== Ldb3 LIM domain binding 3 in Rattus norvegicus ==

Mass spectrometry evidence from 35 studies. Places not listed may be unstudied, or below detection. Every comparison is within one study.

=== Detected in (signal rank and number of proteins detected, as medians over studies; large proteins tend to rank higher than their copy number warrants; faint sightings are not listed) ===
skeletal muscle [no. 52 of 3400 (1 study)]
left atrium [no. 73 of 5600 (1 study)]
right atrium [no. 84 of 5700 (1 study)]
plantaris muscle [no. 41 of 1100 (1 study)]
tibialis anterior muscle [no. 35 of 640 (1 study)]
heart [no. 92 of 4200 (9 studies, middle half 76 to 110)]
right ventricle [no. 110 of 5300 (1 study)]
heart left ventricle [no. 93 of 3300 (5 studies, 61 to 640)]
left ventricle [no. 140 of 5400 (1 study)]
atrial cardiomyocytes [no. 220 of 4400 (1 study)]
cardiomyocytes [no. 290 of 4000 (3 studies, 170 to 420)]
cardiomyocyte-neuron co-culture [no. 260 of 2500 (1 study)]
primitive heart tube [no. 530 of 7100 (1 study)]
Sertoli cells [no. 430 of 4400 (1 study)]
cochlea [no. 530 of 2000 (1 study)]
cardiac fibroblasts [no. 1400 of 2800 (1 study)]
prostate [no. 2600 of 3900 (1 study)]
spinal cord [no. 4500 of 7100 (1 study)]

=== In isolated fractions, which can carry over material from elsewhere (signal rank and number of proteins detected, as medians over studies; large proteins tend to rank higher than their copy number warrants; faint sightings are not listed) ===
right ventricle, mitochondria [no. 340 of 2500 (1 study)]
heart, mitochondria [no. 220 of 790 (1 study)]

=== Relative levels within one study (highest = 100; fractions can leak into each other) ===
skeletal muscle 100, lung 1, testis 1

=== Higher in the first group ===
membrane-enriched fraction of rat L6 myoblast cell line differentiated into myotubes | 1 day of differentiation vs undifferentiated myoblasts | 1.9-fold (n=3)
membrane-enriched fraction of rat L6 myoblast cell line differentiated into myotubes | 3 days of differentiation vs undifferentiated myoblasts | 4-fold (n=3)
membrane-enriched fraction of rat L6 myoblast cell line differentiated into myotubes | 7-day myotubes vs undifferentiated myoblasts | 7.8-fold (n=3)

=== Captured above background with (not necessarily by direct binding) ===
streptavidin pull-downs from adult rat cardiomyocytes expressing Cavβ2b-V5-APEX2, treated with biotin-phenol | biotinylated (+H2O2) vs non-activated (-H2O2) Cavβ2b-APEX2 pull-down | quantified only in with H2O2 (n=3)
streptavidin pull-downs of biotinylated proteins from neonatal rat ventricular cardiomyocytes expressing BioID2 | Cypher-BioID2 pull-down vs BioID2 alone | 94-fold (n=3)

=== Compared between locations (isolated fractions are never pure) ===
Rattus norvegicus | cardiac fibroblasts vs cardiomyocytes | 19-fold lower (n=3)
femoral bone tissue of rats | defect callus with scaffold vs contralateral bone, diabetic rats, 21 days | 1.7-fold higher (n=4)

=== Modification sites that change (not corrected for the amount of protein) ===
S112 phosphorylation (A0A096MKD4): differentiated rat L6 myotubes | DNP vs untreated | 2.3-fold lower (n=4)
S112 phosphorylation (A0A096MKD4): differentiated rat L6 myotubes | aripiprazole vs untreated | 1.7-fold lower (n=4)
S112 phosphorylation (A0A096MKD4): differentiated rat L6 myotubes | hyperosmotic stress vs untreated | 5.6-fold higher (n=3)
S180 phosphorylation (A0A096MJ01): differentiated rat L6 myotubes | hyperosmotic stress vs untreated | 3.2-fold higher (n=3)
S182 phosphorylation (A0A096MJ01): differentiated rat L6 myotubes | hyperosmotic stress vs untreated | 1.6-fold higher (n=3)
S243 phosphorylation (A0A096MJ01): differentiated rat L6 myotubes | hyperosmotic stress vs untreated | 2.5-fold higher (n=3)
S267 phosphorylation (A0A096MJ01): differentiated rat L6 myotubes | hyperosmotic stress vs untreated | 2.3-fold higher (n=3)
S504 phosphorylation (A0A096MJ01): differentiated rat L6 myotubes | hyperosmotic stress vs untreated | 2-fold higher (n=3)